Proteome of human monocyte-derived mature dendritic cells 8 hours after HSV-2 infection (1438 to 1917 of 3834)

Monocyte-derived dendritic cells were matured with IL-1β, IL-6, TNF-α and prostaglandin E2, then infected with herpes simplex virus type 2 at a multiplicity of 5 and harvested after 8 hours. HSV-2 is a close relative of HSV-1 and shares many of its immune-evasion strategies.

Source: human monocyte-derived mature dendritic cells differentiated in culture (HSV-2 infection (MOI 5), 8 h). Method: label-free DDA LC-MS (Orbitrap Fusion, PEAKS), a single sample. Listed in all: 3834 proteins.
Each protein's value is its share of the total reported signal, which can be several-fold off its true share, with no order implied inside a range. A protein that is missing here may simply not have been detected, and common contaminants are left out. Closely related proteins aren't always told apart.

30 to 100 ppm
* ABCE1 – ATP-binding cassette sub-family E member 1
* ABHD12 – Lysophosphatidylserine lipase ABHD12
* ABHD16A – Phosphatidylserine lipase ABHD16A
* ABR – Active breakpoint cluster region-related protein
* ACADS – Short-chain specific acyl-CoA dehydrogenase, mitochondrial
* ACAP2 – Arf-GAP with coiled-coil, ANK repeat and PH domain-containing protein 2
* ACBD3 – Golgi resident protein GCP60
* ACOX1 – Peroxisomal acyl-coenzyme A oxidase 1
* ACOX3 – Peroxisomal acyl-coenzyme A oxidase 3
* ACSS2 – Acetyl-coenzyme A synthetase, cytoplasmic
* ADAM8 – Disintegrin and metalloproteinase domain-containing protein 8
* ADGRE5 – Adhesion G protein-coupled receptor E5
* ADISSP – Adipose-secreted signaling protein
* ADPRH – ADP-ribosylhydrolase ARH1
* ADPRS – ADP-ribosylhydrolase ARH3
* ADRM1 – Proteasomal ubiquitin receptor ADRM1
* ADSL – Adenylosuccinate lyase
* AGA – N(4)-(beta-N-acetylglucosaminyl)-L-asparaginase
* AGK – Acylglycerol kinase mitochondrial
* AGPAT3 – 1-acyl-sn-glycerol-3-phosphate acyltransferase gamma
* AHCYL1 – S-adenosylhomocysteine hydrolase-like protein 1
* AHCYL2 – Adenosylhomocysteinase 3
* AK3 – GTP:AMP phosphotransferase AK3, mitochondrial
* ALAD – Delta-aminolevulinic acid dehydratase
* ALDH4A1 – Delta-1-pyrroline-5-carboxylate dehydrogenase, mitochondrial
* ANO6 – Anoctamin-6
* AP1S2 – AP-1 complex subunit sigma-2
* AP3D1 – AP-3 complex subunit delta-1
* AP3M1 – AP-3 complex subunit mu-1
* APOL2 – Apolipoprotein L2
* APPL1 – DCC-interacting protein 13-alpha
* ARFGAP1 – ADP-ribosylation factor GTPase-activating protein 1
* ARHGAP17 – Rho GTPase-activating protein 17
* ARHGAP18 – Rho GTPase-activating protein 18
* ARHGAP30 – Rho GTPase-activating protein 30
* ARHGEF1 – Rho guanine nucleotide exchange factor 1
* ARHGEF6 – Rho guanine nucleotide exchange factor 6
* ARIH1 – E3 ubiquitin-protein ligase ARIH1
* ARPC5L – Actin-related protein 2/3 complex subunit 5-like protein
* ARRB2 – Beta-arrestin-2
* ASAP1 – Arf-GAP with SH3 domain ANK repeat and PH domain-containing protein 1
* ASPH – Aspartyl/asparaginyl beta-hydroxylase
* ATP2A1 – Sarcoplasmic/endoplasmic reticulum calcium ATPase 1
* ATXN2L – Ataxin-2-like protein
* BCCIP – BRCA2 and CDKN1A-interacting protein
* BCL2L1 – Bcl-2-like protein 1
* BIRC6 – Dual E2 ubiquitin-conjugating enzyme/E3 ubiquitin-protein ligase BIRC6
* BLMH – Bleomycin hydrolase
* BPNT1 – 3'(2'),5'-bisphosphate nucleotidase 1
* BRCC3 – Lys-63-specific deubiquitinase BRCC36
* BRI3BP – BRI3-binding protein
* BTK – Tyrosine-protein kinase BTK
* C17orf49 – Chromosome 17 open reading frame 49
* C3 – Complement C3
* CAD – CAD protein
* CAMK1D – Calcium/calmodulin-dependent protein kinase type 1D
* CAMK2D – Calcium/calmodulin-dependent protein kinase (CaM kinase) II delta isoform CRA_e
* CARM1 – Histone-arginine methyltransferase CARM1
* CARS – Cysteine--tRNA ligase cytoplasmic
* CASP1 – Caspase
* CBL – E3 ubiquitin-protein ligase CBL
* CBX1 – Chromobox protein homolog 1
* CCAR1 – Cell division cycle and apoptosis regulator protein 1
* CCDC22 – Coiled-coil domain-containing protein 22
* CCL22 – C-C motif chemokine 22
* CD200R1 – Cell surface glycoprotein CD200 receptor 1
* CD84 – SLAM family member 5
* CDC5L – Cell division cycle 5-like protein
* CDK5RAP3 – CDK5 regulatory subunit-associated protein 3
* CEP170 – Centrosomal protein of 170 kDa
* CHCHD2 – Coiled-coil-helix-coiled-coil-helix domain-containing protein 2
* CIAPIN1 – Anamorsin
* CIC – Protein capicua homolog
* CLCN7 – H(+)/Cl(-) exchange transporter 7
* CLPP – ATP-dependent Clp protease proteolytic subunit, mitochondrial
* CLTCL1 – Clathrin heavy chain 2
* CMAS – N-acylneuraminate cytidylyltransferase
* CNOT1 – CCR4-NOT transcription complex subunit 1
* CNP – 2',3'-cyclic-nucleotide 3'-phosphodiesterase
* COMMD2 – COMM domain-containing protein 2
* COMMD9 – COMM domain-containing protein 9
* COPG2 – Coatomer subunit gamma-2
* COPS2 – COP9 signalosome complex subunit 2
* COPS5 – COP9 signalosome complex subunit 5
* CPOX – Oxygen-dependent coproporphyrinogen-III oxidase, mitochondrial
* CPT2 – Carnitine O-palmitoyltransferase 2, mitochondrial
* CRLF3 – Cytokine receptor-like factor 3
* CSDE1 – Cold shock domain-containing protein E1
* CSNK2A1 – Casein kinase II subunit alpha
* CSNK2A2 – Casein kinase II subunit alpha'
* CSTF2 – Cleavage stimulation factor subunit 2
* CSTF3 – Cleavage stimulation factor subunit 3
* CUL1 – Cullin-1
* CVC2 – Capsid vertex component 2 from Human herpesvirus 1
* CYB5R1 – NADH-cytochrome b5 reductase 1
* CYP27A1 – Sterol 26-hydroxylase, mitochondrial
* CYP2S1 – Cytochrome P450 2S1
* CZIB – CXXC motif containing zinc binding protein
* DAPP1 – Dual adapter for phosphotyrosine and 3-phosphotyrosine and 3-phosphoinositide
* DARS2 – Aspartate--tRNA ligase, mitochondrial
* DCTN3 – Dynactin subunit 3
* DCTN4 – Dynactin subunit 4
* DDI2 – Protein DDI1 homolog 2
* DDRGK1 – DDRGK domain-containing protein 1
* DDX39A – ATP-dependent RNA helicase DDX39A
* DDX42 – ATP-dependent RNA helicase DDX42
* DENR – Density-regulated protein
* DGKA – Diacylglycerol kinase alpha
* DGLUCY – D-glutamate cyclase, mitochondrial
* DHCR7 – 7-dehydrocholesterol reductase
* DLGAP4 – Disks large-associated protein 4
* DNAJB1 – DnaJ homolog subfamily B member 1
* DNAJB6 – DnaJ homolog subfamily B member 6
* DNAJC13 – DnaJ homolog subfamily C member 13
* DNAJC3 – DnaJ homolog subfamily C member 3
* DNAJC8 – DnaJ homolog subfamily C member 8
* DPP7 – Dipeptidyl peptidase 2
* DTYMK – Thymidylate kinase
* DYNC1LI1 – Cytoplasmic dynein 1 light intermediate chain 1
* DYNC1LI2 – Cytoplasmic dynein 1 light intermediate chain 2
* DYNLL2 – Dynein light chain 2, cytoplasmic
* DYNLT1 – Dynein light chain Tctex-type 1
* EBP – 3-beta-hydroxysteroid-Delta(8),Delta(7)-isomerase
* EDC4 – Enhancer of mRNA-decapping protein 4
* EEA1 – Early endosome antigen 1
* EEF1E1 – Eukaryotic translation elongation factor 1 epsilon-1
* EHBP1L1 – EH domain-binding protein 1-like protein 1
* EIF2A – Eukaryotic translation initiation factor 2A
* EIF4G2 – Eukaryotic translation initiation factor 4 gamma 2
* ELMO2 – Engulfment and cell motility protein 2
* EML3 – Echinoderm microtubule associated protein like 3 isoform CRA_e
* ENO3 – Beta-enolase
* ENOPH1 – Enolase-phosphatase E1
* EPS15L1 – Epidermal growth factor receptor substrate 15-like 1
* ERAP2 – Endoplasmic reticulum aminopeptidase 2
* F8A1 – 40-kDa huntingtin-associated protein
* FAH – Fumarylacetoacetase
* FAHD1 – Oxaloacetate tautomerase FAHD1, mitochondrial
* FAM98B – Protein FAM98B
* FARSA – Phenylalanine--tRNA ligase alpha subunit
* FCER2 – Low affinity immunoglobulin epsilon Fc receptor
* FCGR2B – Low affinity immunoglobulin gamma Fc region receptor II-b
* FGD2 – FYVE, RhoGEF and PH domain-containing protein 2
* FGR – Tyrosine-protein kinase Fgr
* FIP1L1 – Pre-mRNA 3'-end-processing factor FIP1
* FKBP8 – Peptidyl-prolyl cis-trans isomerase FKBP8
* FNTA – Protein farnesyltransferase/geranylgeranyltransferase type-1 subunit alpha
* GAB2 – GRB2-associated-binding protein 2
* GALNS – N-acetylgalactosamine-6-sulfatase
* GATD1 – Glutamine amidotransferase-like class 1 domain-containing protein 1
* gC – Envelope glycoprotein C from Human herpesvirus 1
* GCLM – Glutamate--cysteine ligase regulatory subunit
* GET4 – Golgi to ER traffic protein 4 homolog
* GGA2 – ADP-ribosylation factor-binding protein GGA2
* GGH – Gamma-glutamyl hydrolase
* GIT2 – ARF GTPase-activating protein GIT2
* GK – Glycerol kinase
* GMFB – Glia maturation factor beta
* GMPPA – Mannose-1-phosphate guanylyltransferase regulatory subunit alpha
* GMPR2 – GMP reductase
* GORASP2 – Golgi reassembly-stacking protein 2
* GPT – Alanine aminotransferase 1
* GRIPAP1 – GRIP1-associated protein 1
* GRPEL1 – GrpE protein homolog 1, mitochondrial
* GSDMD – Gasdermin domain containing 1 isoform CRA_d
* GSPT2 – Eukaryotic peptide chain release factor GTP-binding subunit ERF3B
* GSTZ1 – Maleylacetoacetate isomerase
* GTPBP1 – GTP-binding protein 1
* GUSB – Beta-glucuronidase
* H1-10 – Histone H1.10
* HCFC1 – Host cell factor 1
* HCN2 – Potassium/sodium hyperpolarization-activated cyclic nucleotide-gated channel 2
* HDAC1 – Histone deacetylase 1
* HDLBP – High density lipoprotein binding protein (Vigilin) isoform CRA_a
* HEXB – Beta-hexosaminidase subunit beta
* HIP1 – Huntingtin-interacting protein 1
* HK1 – Hexokinase-1
* HP1BP3 – Heterochromatin protein 1-binding protein 3
* HS1BP3 – HCLS1-binding protein 3
* HSD11B1 – 11-beta-hydroxysteroid dehydrogenase 1
* HSPA2 – Heat shock-related 70 kDa protein 2
* IARS2 – Isoleucine--tRNA ligase, mitochondrial
* ICAM3 – Intercellular adhesion molecule 3
* IDE – Insulin-degrading enzyme
* IDH3B – Isocitrate dehydrogenase [NAD] subunit beta, mitochondrial
* IDI1 – Isopentenyl-diphosphate Delta-isomerase 1
* IFI16 – Gamma-interferon-inducible protein 16
* IFIT2 – Interferon-induced protein with tetratricopeptide repeats 2
* IFIT3 – Interferon-induced protein with tetratricopeptide repeats 3
* IGF2BP2 – Insulin-like growth factor 2 mRNA-binding protein 2
* IGF2R – Cation-independent mannose-6-phosphate receptor
* IKBKG – NF-kappa-B essential modulator
* ILVBL – 2-hydroxyacyl-CoA lyase 2
* IMMT – MICOS complex subunit MIC60
* IPO5 – Importin-5
* ISOC1 – Isochorismatase domain-containing protein 1
* ISYNA1 – Inositol-3-phosphate synthase 1
* ITPR2 – Inositol 1,4,5-trisphosphate-gated calcium channel ITPR2
* KPNA1 – Importin subunit alpha-5
* LAMTOR2 – Ragulator complex protein LAMTOR2
* LETM1 – Mitochondrial proton/calcium exchanger protein
* LIMA1 – LIM domain and actin-binding protein 1
* LRCH4 – Leucine-rich repeat and calponin homology domain-containing protein 4
* LSM3 – U6 snRNA-associated Sm-like protein LSm3
* LSM8 – LSM8 homolog U6 small nuclear RNA associated (S. cerevisiae) isoform CRA_a
* LSS – Lanosterol synthase
* LYN – Tyrosine-protein kinase Lyn
* LYZ – Lysozyme C
* MAGOH – Protein mago nashi homolog
* MAGT1 – Dolichyl-diphosphooligosaccharide--protein glycosyltransferase subunit MAGT1
* MAP1S – Microtubule-associated protein 1S
* MAP2K4 – Dual specificity mitogen-activated protein kinase kinase 4
* MAPKAPK3 – MAP kinase-activated protein kinase 3
* MAVS – Mitochondrial antiviral-signaling protein
* MCCC1 – Methylcrotonoyl-CoA carboxylase subunit alpha, mitochondrial
* MCFD2 – Multiple coagulation factor deficiency protein 2
* MELTF – Melanotransferrin
* MEMO1 – Protein MEMO1
* MIEN1 – Migration and invasion enhancer 1
* MINK1 – Misshapen-like kinase 1
* MMUT – Methylmalonyl-CoA mutase, mitochondrial
* MOSPD2 – Motile sperm domain-containing protein 2
* MPDU1 – Mannose-P-dolichol utilization defect 1 protein
* MRPL12 – Large ribosomal subunit protein bL12m
* MRPL37 – Large ribosomal subunit protein mL37
* MSRA – Mitochondrial peptide methionine sulfoxide reductase
* MTHFD1 – C-1-tetrahydrofolate synthase, cytoplasmic
* MTMR6 – Phosphatidylinositol-3,5-bisphosphate 3-phosphatase MTMR6
* MYCBP – c-Myc-binding protein
* MYO1E – Unconventional myosin-Ie
* N4BP1 – NEDD4-binding protein 1
* NAA10 – N-alpha-acetyltransferase 10
* NAA50 – N-alpha-acetyltransferase 50
* NADK2 – NAD kinase 2, mitochondrial
* NADSYN1 – Glutamine-dependent NAD(+) synthetase
* NAE1 – NEDD8-activating enzyme E1 regulatory subunit
* NAGA – Alpha-N-acetylgalactosaminidase
* NAP1L4 – Nucleosome assembly protein 1-like 4
* NAPRT – Nicotinate phosphoribosyltransferase
* NAXE – NAD(P)H-hydrate epimerase
* NCBP1 – Nuclear cap-binding protein subunit 1
* NCF1 – Neutrophil cytosol factor 1
* NCF4 – Neutrophil cytosol factor 4
* NDUFA2 – NADH dehydrogenase [ubiquinone] 1 alpha subcomplex subunit 2
* NDUFA5 – NADH dehydrogenase [ubiquinone] 1 alpha subcomplex subunit 5
* NDUFA7 – NADH dehydrogenase [ubiquinone] 1 alpha subcomplex subunit 7
* NDUFA8 – NADH dehydrogenase [ubiquinone] 1 alpha subcomplex subunit 8
* NDUFB4 – NADH dehydrogenase [ubiquinone] 1 beta subcomplex subunit 4
* NDUFB8 – NADH dehydrogenase [ubiquinone] 1 beta subcomplex subunit 8, mitochondrial
* NDUFB9 – NADH dehydrogenase [ubiquinone] 1 beta subcomplex subunit 9
* NDUFS3 – NADH dehydrogenase [ubiquinone] iron-sulfur protein 3, mitochondrial
* NDUFS4 – NADH dehydrogenase [ubiquinone] iron-sulfur protein 4, mitochondrial
* NDUFS5 – NADH dehydrogenase [ubiquinone] iron-sulfur protein 5
* NDUFS8 – NADH dehydrogenase [ubiquinone] iron-sulfur protein 8 mitochondrial
* NDUFV2 – NADH dehydrogenase [ubiquinone] flavoprotein 2, mitochondrial
* NEC1 – Nuclear egress protein 1 from Human herpesvirus 1
* NECTIN2 – Nectin-2
* NHERF1 – Na(+)/H(+) exchange regulatory cofactor NHE-RF1
* NIPSNAP1 – Protein NipSnap homolog 1
* NIT1 – Deaminated glutathione amidase
* NLRC4 – NLR family CARD domain-containing protein 4
* NMI – N-myc-interactor
* NOMO3 – BOS complex subunit NOMO3
* NPTN – Neuroplastin
* NQO1 – NAD(P)H dehydrogenase [quinone] 1
* NRDC – Nardilysin
* NUBP1 – Cytosolic Fe-S cluster assembly factor NUBP1
* NUBP2 – Cytosolic Fe-S cluster assembly factor NUBP2
* NUP62 – Nuclear pore glycoprotein p62
* OGT – UDP-N-acetylglucosamine--peptide N-acetylglucosaminyltransferase 110 kDa subunit
* OSBP – Oxysterol-binding protein 1
* OSBPL8 – Oxysterol-binding protein-related protein 8
* OSTM1 – Osteopetrosis-associated transmembrane protein 1
* OTULIN – Ubiquitin thioesterase otulin
* P4HA1 – Prolyl 4-hydroxylase subunit alpha-1
* PABPC4 – Polyadenylate-binding protein 4
* PAPSS2 – Bifunctional 3'-phosphoadenosine 5'-phosphosulfate synthase 2
* PBDC1 – Protein PBDC1
* PDCD10 – Programmed cell death protein 10
* PDE12 – 2',5'-phosphodiesterase 12
* PDLIM7 – PDZ and LIM domain protein 7
* PDXDC1 – Pyridoxal-dependent decarboxylase domain-containing protein 1
* PECAM1 – Platelet endothelial cell adhesion molecule
* PEF1 – Peflin
* PEX14 – Peroxisomal membrane protein PEX14
* PFDN4 – Prefoldin subunit 4
* PGM1 – Phosphoglucomutase-1
* PGP – Glycerol-3-phosphate phosphatase
* PHF5A – PHD finger-like domain-containing protein 5A
* PHGDH – D-3-phosphoglycerate dehydrogenase
* PIK3R1 – Phosphatidylinositol 3-kinase regulatory subunit alpha
* PITRM1 – Presequence protease, mitochondrial
* PKN1 – Serine/threonine-protein kinase N1
* PLAA – Phospholipase A-2-activating protein
* PLAUR – Urokinase plasminogen activator surface receptor
* PLBD2 – Putative phospholipase B-like 2
* PLCB2 – 1-phosphatidylinositol 4,5-bisphosphate phosphodiesterase beta-2
* PLCB3 – 1-phosphatidylinositol 4,5-bisphosphate phosphodiesterase beta-3
* PLOD1 – Procollagen-lysine,2-oxoglutarate 5-dioxygenase 1
* PLOD3 – Multifunctional procollagen lysine hydroxylase and glycosyltransferase LH3
* PLPBP – Pyridoxal phosphate homeostasis protein
* PMPCB – Mitochondrial-processing peptidase subunit beta
* POFUT1 – GDP-fucose protein O-fucosyltransferase 1
* PON2 – Serum paraoxonase/arylesterase 2
* PPIL1 – Peptidyl-prolyl cis-trans isomerase-like 1
* PPM1B – Protein phosphatase 1B
* PPM1G – Protein phosphatase 1G
* PPP1R14B – Protein phosphatase 1 regulatory subunit 14B
* PPP4C – Serine/threonine-protein phosphatase 4 catalytic subunit
* PPP5C – Serine/threonine-protein phosphatase
* PPP6R1 – Serine/threonine-protein phosphatase 6 regulatory subunit 1
* PREB – Guanine nucleotide-exchange factor SEC12
* PRKAA2 – Non-specific serine/threonine protein kinase
* PRKACA – cAMP-dependent protein kinase catalytic subunit alpha
* PRKCB – Protein kinase C beta type
* PRKRA – Interferon-inducible double-stranded RNA-dependent protein kinase activator A
* PRPF31 – U4/U6 small nuclear ribonucleoprotein Prp31
* PRPF40A – Pre-mRNA-processing factor 40 homolog A
* PRPS1L1 – Ribose-phosphate pyrophosphokinase 3
* PRPS2 – Ribose-phosphate pyrophosphokinase 2
* PSMD4 – 26S proteasome non-ATPase regulatory subunit 4
* PSME3 – Proteasome activator complex subunit 3
* PSPC1 – Paraspeckle component 1
* PSTPIP2 – Proline-serine-threonine phosphatase-interacting protein 2
* PTK2B – Protein-tyrosine kinase 2-beta
* PTPN12 – Tyrosine-protein phosphatase non-receptor type 12
* PTRH2 – Peptidyl-tRNA hydrolase 2 mitochondrial
* PVR – Poliovirus receptor
* PXN – Paxillin
* PYGB – Glycogen phosphorylase, brain form
* PYGM – Glycogen phosphorylase, muscle form
* RAB11FIP1 – Rab11 family-interacting protein 1
* RAB13 – Ras-related protein Rab-13
* RAB30 – Ras-related protein Rab-30
* RAB3D – Ras-related protein Rab-3D
* RAB4B – Ras-related protein Rab-4B
* RABGGTA – Geranylgeranyl transferase type-2 subunit alpha
* RANBP2 – E3 SUMO-protein ligase RanBP2
* RANBP3 – Ran-binding protein 3
* RAP2C – Ras-related protein Rap-2c
* RAPGEF1 – Rap guanine nucleotide exchange factor 1
* RBM12 – RNA-binding protein 12
* RBM25 – RNA-binding protein 25
* RDX – Radixin
* RELB – Transcription factor RelB
* RGS10 – Regulator of G-protein signaling 10
* RHEB – GTP-binding protein Rheb
* RIPK2 – Receptor-interacting serine/threonine-protein kinase 2
* RPA1 – Replication protein A 70 kDa DNA-binding subunit
* RPA2 – Replication protein A 32 kDa subunit
* RPA3 – Replication protein A 14 kDa subunit
* RPL9 – Large ribosomal subunit protein uL6
* RPS15 – 40S ribosomal protein S15
* RPS27L – Ribosomal protein eS27-like
* RPS6KA1 – Ribosomal protein S6 kinase
* RRAGC – Ras-related GTP-binding protein C
* RUVBL2 – RuvB-like 2
* SACM1L – Phosphatidylinositol-3-phosphatase SAC1
* SAE1 – SUMO-activating enzyme subunit 1
* SART3 – Spliceosome associated factor 3, U4/U6 recycling protein
* SCARB2 – Lysosome membrane protein 2
* SCYL1 – N-terminal kinase-like protein
* SDCBP – Syntenin-1
* SDF2 – Stromal cell-derived factor 2
* SEC62 – Translocation protein SEC62
* SEL1L – Protein sel-1 homolog 1
* SELENOF – Selenoprotein F
* SEPHS1 – Selenide, water dikinase 1
* SF3A2 – Splicing factor 3A subunit 2
* SF3B5 – Splicing factor 3B subunit 5
* SF3B6 – Splicing factor 3B subunit 6
* SGTB – Small glutamine-rich tetratricopeptide repeat-containing protein beta
* SIGLEC7 – Sialic acid-binding Ig-like lectin 7
* SKIC8 – Superkiller complex protein 8
* SLAMF7 – SLAM family member 7
* SLC2A6 – Solute carrier family 2, facilitated glucose transporter member 6
* SLC35A4 – SLC35A4 upstream open reading frame protein
* SLC39A11 – Zinc transporter ZIP11
* SLK – STE20-like serine/threonine-protein kinase
* SMARCA5 – SWI/SNF-related matrix-associated actin-dependent regulator of chromatin subfamily A member 5
* SMC1A – Structural maintenance of chromosomes protein 1A
* SNRNP200 – U5 small nuclear ribonucleoprotein 200 kDa helicase
* SNRNP40 – U5 small nuclear ribonucleoprotein 40 kDa protein
* SNRPA – U1 small nuclear ribonucleoprotein A
* SNX27 – Sorting nexin-27
* SNX8 – Sorting nexin-8
* SNX9 – Sorting nexin-9
* SORT1 – Sortilin
* SPNS1 – Protein spinster homolog 1
* SPPL2A – Signal peptide peptidase-like 2A
* SPR – Sepiapterin reductase
* SRC – Proto-oncogene tyrosine-protein kinase Src
* SRP54 – Signal recognition particle subunit SRP54
* SRP68 – Signal recognition particle subunit SRP68
* SRPRB – Signal recognition particle receptor subunit beta
* SRRM1 – Serine/arginine repetitive matrix protein 1
* SRSF4 – Serine/arginine-rich-splicing factor 4
* SSRP1 – FACT complex subunit SSRP1
* STAM2 – Signal transducing adapter molecule 2
* STAU1 – Double-stranded RNA-binding protein Staufen homolog 1
* STIM1 – Stromal interaction molecule 1
* STK26 – Serine/threonine-protein kinase 26
* STOML2 – Stomatin-like protein 2 mitochondrial
* STRN – Striatin
* STX11 – Syntaxin-11
* STXBP3 – Syntaxin-binding protein 3
* SUPT16H – FACT complex subunit SPT16
* SUPT6H – Transcription elongation factor SPT6
* SURF4 – Surfeit locus protein 4
* SYAP1 – Synapse-associated protein 1
* TAB1 – TGF-beta-activated kinase 1 and MAP3K7-binding protein 1
* TAF15 – TATA-binding protein-associated factor 2N
* TANK – TRAF family member-associated NF-kappa-B activator
* TAOK3 – Serine/threonine-protein kinase TAO3
* TAPBPL – Tapasin-related protein
* TBC1D5 – TBC1 domain family member 5
* TBL2 – Transducin beta-like protein 2
* TCERG1 – Transcription elongation regulator 1
* TCIRG1 – V-type proton ATPase 116 kDa subunit a 3
* THOC1 – THO complex subunit 1
* THOP1 – Thimet oligopeptidase
* TIAL1 – Nucleolysin TIAR
* TIMM44 – Mitochondrial import inner membrane translocase subunit TIM44
* TIPRL – TIP41-like protein
* TM9SF4 – Transmembrane 9 superfamily member
* TMEM30A – Cell cycle control protein 50A
* TMX3 – Protein disulfide-isomerase TMX3
* TNFAIP8 – Tumor necrosis factor alpha-induced protein 8
* TNPO3 – Transportin-3
* TOLLIP – Toll-interacting protein
* TOMM40 – Mitochondrial import receptor subunit TOM40 homolog
* TOMM70 – Mitochondrial import receptor subunit TOM70
* TOR1A – Torsin-1A
* TP53I11 – Tumor protein p53-inducible protein 11
* TPM3 – Tropomyosin alpha-3 chain
* TPMT – Thiopurine S-methyltransferase
* TPR – Nucleoprotein TPR
* TRAP1 – Heat shock protein 75 kDa, mitochondrial
* TRAPPC2L – Trafficking protein particle complex subunit 2-like protein
* TRAPPC3 – Trafficking protein particle complex subunit 3
* TRIR – Telomerase RNA component interacting RNase
* TRX2 – Triplex capsid protein 2 from Human herpesvirus 1
* TSG101 – Tumor susceptibility gene 101 protein
* TUBA4A – Tubulin alpha-4A chain
* TUBG1 – Tubulin gamma-1 chain
* TXLNA – Alpha-taxilin
* TYROBP – TYRO protein tyrosine kinase-binding protein
* UAP1L1 – UDP-N-acetylhexosamine pyrophosphorylase-like protein 1
* UBA3 – NEDD8-activating enzyme E1 catalytic subunit
* UBE3C – Ubiquitin-protein ligase E3C
* UBQLN1 – Ubiquilin-1
* UBXN1 – UBX domain-containing protein 1
* UCHL3 – Ubiquitin carboxyl-terminal hydrolase isozyme L3
* UFD1 – Ubiquitin recognition factor in ER-associated degradation protein 1
* UFL1 – E3 UFM1-protein ligase 1
* UL30 – DNA polymerase catalytic subunit from Human herpesvirus 1
* UL46 – Tegument protein UL46 from Human herpesvirus 1
* UNC93B1 – Protein unc-93 homolog B1
* UPF1 – Regulator of nonsense transcripts 1
* UQCRQ – Cytochrome b-c1 complex subunit 8
* UROD – Uroporphyrinogen decarboxylase
* US2 – Protein US2 from Human herpesvirus 1
* USP15 – Ubiquitin carboxyl-terminal hydrolase 15
* USP9X – Ubiquitin carboxyl-terminal hydrolase 9X
* VAC14 – Protein VAC14 homolog
* VAMP7 – Vesicle-associated membrane protein 7
* VAMP8 – Vesicle-associated membrane protein 8
* VAPB – Vesicle-associated membrane protein-associated protein B/C
* VPS11 – Vacuolar protein sorting-associated protein 11 homolog
* VPS13C – Intermembrane lipid transfer protein VPS13C
* VPS16 – Vacuolar protein sorting-associated protein 16 homolog
* VPS18 – Vacuolar protein sorting-associated protein 18 homolog
* VPS28 – Vacuolar protein sorting-associated protein 28 homolog
* VPS33A – Vacuolar protein sorting-associated protein 33A
* WBP2 – WW domain-binding protein 2
* WDFY1 – WD repeat and FYVE domain-containing protein 1
* WIPI2 – WD repeat domain phosphoinositide-interacting protein 2
* XPO7 – Exportin-7
* ZCCHC8 – Zinc finger CCHC domain-containing protein 8
* ZPR1 – Zinc finger protein ZPR1